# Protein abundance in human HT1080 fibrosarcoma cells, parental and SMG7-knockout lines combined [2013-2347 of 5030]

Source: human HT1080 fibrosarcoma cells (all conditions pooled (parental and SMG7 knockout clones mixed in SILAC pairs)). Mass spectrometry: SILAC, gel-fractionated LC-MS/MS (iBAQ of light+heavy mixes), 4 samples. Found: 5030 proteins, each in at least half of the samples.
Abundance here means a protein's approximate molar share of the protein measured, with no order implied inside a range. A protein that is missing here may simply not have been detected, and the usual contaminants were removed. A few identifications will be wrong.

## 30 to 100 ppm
- ACAA1
- ACIN1
- ALDH3A2
- ARMC1
- CARHSP1
- CCDC50
- CFAP20
- DDX27
- DHX36
- EIF1AD
- EMC3
- EXOSC7
- FBXO22
- GLG1
- GMPPA
- GRWD1
- HDAC2
- HNRNPLL
- JMJD6
- LRRFIP1
- MICOS13
- MPG
- MRPL34
- MRPS11
- MRRF
- MYLK
- NCDN
- NT5C
- NUDT16
- PPP1CC
- PRKAG1
- PYGL
- RBM25
- RELA
- RPS19BP1
- SMC2
- STAU1
- SUMF2
- TBL3
- TIMM10
- TMED5
- TOR1AIP1
- UBE2G1
- VAC14
- WDR43
- XPOT
- XRCC1
- YTHDF2
- ZC3H15
- ZPR1

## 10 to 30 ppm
- AATF
- ABCF3
- ACTR1B
- ACYP1
- AKT1S1
- ALAD
- AMDHD2
- APIP
- APOL2
- APOO
- APOOL
- ARFIP2
- ARGLU1
- ARHGEF1
- ARHGEF2
- ASF1A
- ATP5IF1
- ATXN2L
- AUP1
- BCAT1
- BCL2L1
- BET1L
- BOP1
- C8orf33
- CARD19
- CCDC12
- CCDC25
- CCDC6
- CD2AP
- CDC34
- CDC5L
- CDIPT
- CHCHD1
- CHCHD5
- CHRAC1
- CKS1B
- CLPP
- CLPTM1
- CLUH
- COMMD2
- COMMD4
- COMMD9
- CSNK1A1
- CT45A2/CT45A9/CT45A8/…
- CTNNB1
- CTNNBL1
- CUL1
- DCAF13
- DCTN6
- DDX23
- DDX42
- DDX56
- DHRS1
- DIAPH1
- DIS3
- DNAJA3
- DNAJB12
- DNAJC5
- DOHH
- EDC3
- EGFR
- EIF2B3
- ELAC2
- EMC8
- EPB41L2
- EPDR1
- ERGIC3
- ESYT2
- EXOSC8
- FADD
- FAM114A1
- FAM210A
- FAM98A
- FLOT1
- FN3KRP
- FOSL1
- FRG1
- GABARAPL2
- GADD45GIP1
- GAPVD1
- GET4
- GFM1
- GHITM
- GLTP
- GM2A
- GNA11
- GNB4
- GSK3B
- GYS1
- HCCS
- HDDC3
- HDHD5
- HGS
- HK2
- HMGCL
- HMGN4
- HTRA2
- HUWE1
- IK
- IL6ST
- INF2
- ITGA6
- ITGB5
- JUN
- KIFBP
- KPNA6
- LARP4
- LEMD2
- LGALS3BP
- LPXN
- LSG1
- LSM1
- MAGED2
- MAGT1
- MAP1S
- MAVS
- MCCC2
- MCMBP
- MCRIP1
- MEAK7
- METTL1
- MMAB
- MMS19
- MOCS2
- MRFAP1
- MRPL16
- MRPL20
- MRPL3
- MRPL30
- MRPL32
- MRPL38
- MRPL44
- MRPL46
- MRPL51
- MRPL9
- MRPS17
- MRPS18A
- MRPS18B
- MRPS21
- MRPS9
- MSH2
- MSRA
- MTA2
- MTHFD1L
- MTREX
- MVB12A
- MYL9
- MYO1B
- NAA20
- NAGLU
- NCBP2
- NCKAP1
- NDUFAF3
- NDUFAF4
- NDUFAF8
- NEK7
- NENF
- NHLRC2
- NLN
- NMRAL1
- NOC4L
- NOL11
- NOMO2/NOMO3
- NRDC
- NRM
- NSA2
- NUBP1
- NUCB2
- NUMA1
- NUP43
- NUP50
- NXF1
- ORMDL3
- OVCA2
- P3H3
- PAGE5
- PAXX
- PDCD11
- PDHX
- PELP1
- PHLDA2
- PIN4
- PLRG1
- PLSCR1
- PML
- PNN
- PNPT1
- POGLUT3
- POP7
- PPA2
- PPIC
- PPIL3
- PPP1R8
- PPP2R5D
- PRKAA1
- PRKRA
- PRPF6
- PSMD5
- PTCD3
- PTP4A2
- PVR
- PYM1
- QKI
- QTRT1
- RAB34
- RAB39A
- RAB9A
- RABGGTA
- RABGGTB
- RAD23A
- RANBP3
- RCL1
- RCN3
- RIN1
- RING1
- RNF114
- RNPS1
- RPE
- RPRD1A
- RRAS2
- RTCA
- RWDD4
- SACM1L
- SART1
- SART3
- SCAMP1
- SCAMP2
- SCO2
- SCPEP1
- SEPTIN10
- SH3GLB2
- SLC16A1
- SLC25A12
- SLC35B2
- SMC1A
- SMC4
- SMN1
- SNAP23
- SNTB2
- SPATS2L
- SPTLC2
- SSU72
- SSX1
- STAT3
- STK26
- STXBP1
- SUN2
- TATDN1
- TBC1D15
- TBL1XR1
- TBPL1
- TCERG1
- TCOF1
- TGFB1I1
- THYN1
- TJP2
- TM9SF2
- TMA16
- TMX2
- TNPO3
- TOLLIP
- TOMM20
- TOP1
- TOP2A
- TP53RK
- TPR
- TRAPPC4
- TRMT6
- TRNT1
- TSSC4
- UBQLN2
- UNC119B
- UQCC1
- USP7
- USP9X
- UTP15
- UTP18
- WDR74
- XPO5
- XPO7
- YARS2
- YIF1B
- YRDC
- ZNF326
- ZW10